# Rho GTPase-activating protein 24 (Arhgap24) in Mus musculus [Q8C4V1]

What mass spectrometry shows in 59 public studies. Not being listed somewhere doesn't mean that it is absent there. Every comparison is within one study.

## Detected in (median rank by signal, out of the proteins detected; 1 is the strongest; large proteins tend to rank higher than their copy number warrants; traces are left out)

- kidney glomerulus — rank 920 of 8800 (1 study)
- glomeruli — rank 1400 of 9700 (1 study)
- B cells — rank 1400 of 7500 (1 study)
- glomerulus — rank 1300 of 5100 (4 studies, 1100 to 2200)
- podocytes — rank 2300 of 5500 (2 studies, 1300 to 3300)
- kidney tubules — rank 2600 of 6100 (2 studies, 2500 to 2700)
- retina — rank 3100 of 7500 (2 studies, 2900 to 3400)
- sciatic nerve — rank 2900 of 6400 (5 studies, 2300 to 3900)
- kidney — rank 2900 of 5800 (15 studies, middle half 2200 to 3400)
- embryonic fibroblasts — rank 3900 of 8500 (4 studies, 2400 to 5800)
- brown adipose tissue — rank 3400 of 5700 (2 studies, 2600 to 4100)
- lung — rank 4200 of 8400 (5 studies, 4000 to 4600)
- bone marrow-derived macrophages — rank 3700 of 6500 (3 studies, 3400 to 4500)
- neural retina — rank 3800 of 6200 (2 studies, 3600 to 4100)
- brain — rank 5100 of 11000 (1 study)
- skin fibroblasts — rank 3600 of 5400 (1 study)
- spinal cord macrophages — rank 4600 of 8400 (1 study)
- MIN6 cells — rank 4800 of 8300 (1 study)
- primary myoblasts — rank 4100 of 6000 (1 study)
- thalamus — rank 5100 of 8800 (1 study)
- cultured microglia — rank 4600 of 7000 (1 study)
- thoracic aorta — rank 5100 of 7900 (1 study)
- dorsal root ganglion — rank 5400 of 8800 (2 studies, 5200 to 5600)
- BV-2 cells — rank 5400 of 8100 (1 study)
- liver — rank 5500 of 8600 (3 studies, 2900 to 5700)
- cortical neurons — rank 5800 of 8600 (1 study)

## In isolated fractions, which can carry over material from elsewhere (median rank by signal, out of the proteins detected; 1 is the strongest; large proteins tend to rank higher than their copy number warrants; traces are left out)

- kidney, nuclear extract — rank 1500 of 7200 (1 study)

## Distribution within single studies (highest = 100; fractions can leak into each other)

- podocytes 100
- kidney 100, liver 14, brain 11
- kidney 100, brain 29, liver 22
- sciatic nerve 100, paw skin 41, dorsal root ganglion 39, dorsal spinal cord 8

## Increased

- B cells purified from lymph nodes of adult C57BL/6 mice; anti-CD40 (40 h) vs naive: 1.6-fold (n=3)
- B cells purified from lymph nodes of adult C57BL/6 mice; anti-IgM (40 h) vs naive: 2.3-fold (n=3)
- B cells purified from lymph nodes of adult C57BL/6 mice; anti-IgM + anti-CD40 (40 h) vs naive: 2.3-fold (n=3)
- cytoplasmic fraction of bone marrow cells from INR leukemic mice co-cultured with bone marrow endothelial cells; Compound 27 Elovl1 inhibitor (5 days) vs vehicle: 2.2-fold (n=3)
- CD11b-positive microglia isolated from cerebrum of mice; APP NL-G-F knock-in vs wild type, 12 months old: quantified only in APP-KI 12 mo (n=3)

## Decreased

- primary B cells from mouse lymph nodes, activated in culture; rapamycin vs no rapamycin, both with anti-IgM + anti-CD40 + IL-4: 7.5-fold (n=3)
- CD19+ B cells sorted from lymph nodes of adult C57BL/6 mice; LPS and IL-4 (24 h) vs naive: 3.3-fold (n=3)
- splenic CD23+ B cells from mice, purified and stimulated in vitro; TLR9 ligand added vs none, in wild-type B cells stimulated with anti-IgM and anti-CD40: 2-fold (n=4)
- splenic CD23+ B cells from mice, purified and stimulated in vitro; TLR9 ligand added vs none, in Rock1 knockout B cells stimulated with anti-IgM and anti-CD40: 1.6-fold (n=4)
- B cells purified from lymph nodes of adult C57BL/6 mice; anti-CD40 + IL-4 (40 h) vs naive: 2.9-fold (n=3)
- B cells purified from lymph nodes of adult C57BL/6 mice; anti-IgM + anti-CD40 + IL-4 (40 h) vs naive: 2.6-fold (n=3)
- B cells purified from lymph nodes of adult C57BL/6 mice; anti-IgM + IL-4 (40 h) vs naive: 1.7-fold (n=3)
- isolated glomeruli of mice; anti-THSD7A IgG vs control IgG, in wild-type mice: 1.6-fold (n=7)
- liver of female Lal-/- (lysosomal acid lipase-deficient) mice; lanifibranor (30 mg/kg, 21 days) vs vehicle: 2-fold (n=4)
- back skin of adult mice; imiquimod with vehicle gel vs vehicle gel only: 1.7-fold (n=6)

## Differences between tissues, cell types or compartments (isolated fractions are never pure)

- Mus musculus; kidney vs brain: 8.9-fold higher (n=2)
- Mus musculus; kidney vs brain: 3.4-fold higher (n=2)
- Mus musculus nuclear extract; kidney vs liver, ZT4: 5.3-fold higher (n=3)
- Mus musculus nuclear extract; kidney vs liver, ZT10: quantified only in Kidney ZT10 (n=3)
- Mus musculus; liver vs brain: 1.3-fold lower (n=2)
- Mus musculus nuclear extract; lung vs liver, ZT10: quantified only in Lung ZT10 (n=3)
- Mus musculus; podocytes vs endothelial cells: quantified only in podocyte (n=5)

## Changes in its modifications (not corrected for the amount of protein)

- S397 phosphorylation (Q8C4V1): 3T3-L1 adipocytes differentiated in culture from fibroblasts; insulin stimulation vs no insulin, both untreated: 3.3-fold lower (n=4)
- S401 phosphorylation (Q8C4V1): mouse 3T3-L1 adipocytes differentiated in culture; LY2090314 (100 nM, 20 min) vs DMSO: 2-fold lower (n=4)
- S405 phosphorylation (Q8C4V1): mouse 3T3-L1 adipocytes differentiated in culture; LY2090314 (100 nM, 20 min) vs DMSO: 2-fold lower (n=4)
- S412 phosphorylation (Q8C4V1): mouse 3T3-L1 adipocytes differentiated in culture; TNF vs untreated, both insulin-stimulated: 2.8-fold lower (n=4)
- S414 phosphorylation (Q8C4V1): mouse 3T3-L1 adipocytes differentiated in culture; TNF vs untreated, both insulin-stimulated: 2.2-fold lower (n=4)
- S414 phosphorylation (Q8C4V1): mouse 3T3-L1 adipocytes differentiated in culture; dexamethasone vs untreated, both unstimulated: 1.7-fold lower (n=4)
- S414 phosphorylation (Q8C4V1): mouse 3T3-L1 adipocytes differentiated in culture; TNF vs untreated, both unstimulated: 2.1-fold lower (n=4)
- S624 phosphorylation (Q8C4V1): 3T3-L1 adipocytes differentiated in culture from fibroblasts; BCNU and auranofin (2 h) vs untreated, both stimulated with insulin: 2-fold higher (n=4)
- S624 phosphorylation (Q8C4V1): 3T3-L1 adipocytes differentiated in culture from fibroblasts; insulin stimulation vs no insulin, both untreated: 9.3-fold higher (n=4)
- S624 phosphorylation (Q8C4V1): mouse 3T3-L1 adipocytes differentiated in culture; insulin (100 nM, 10 min) vs no insulin, in control cells: quantified only in control insulin (n=6)
- S624 phosphorylation (Q8C4V1): mouse 3T3-L1 adipocytes differentiated in culture; insulin (100 nM, 10 min) vs no insulin, in dexamethasone-treated cells: quantified only in dex insulin (n=4)
- S624 phosphorylation (Q8C4V1): mouse 3T3-L1 adipocytes differentiated in culture; insulin (100 nM, 10 min) vs no insulin, in MPQ-treated cells: quantified only in MPQ insulin (n=4)
- S624 phosphorylation (Q8C4V1): mouse 3T3-L1 adipocytes differentiated in culture; TNF vs untreated, both insulin-stimulated: 2.1-fold lower (n=4)
- S624 phosphorylation (Q8C4V1): mouse 3T3-L1 adipocytes differentiated in culture; antimycin A vs untreated, both insulin-stimulated: 1.6-fold lower (n=4)
- T392 phosphorylation (Q8C4V1): mouse 3T3-L1 adipocytes differentiated in culture; insulin (100 nM, 10 min) vs no insulin, in dexamethasone-treated cells: 6.1-fold higher (n=4)
- T392 phosphorylation (Q8C4V1): mouse 3T3-L1 adipocytes differentiated in culture; insulin (100 nM, 10 min) vs no insulin, in MPQ-treated cells: 3.8-fold lower (n=4)
- T392 phosphorylation (Q8C4V1): mouse 3T3-L1 adipocytes differentiated in culture; dexamethasone vs untreated, both unstimulated: 7.3-fold lower (n=4)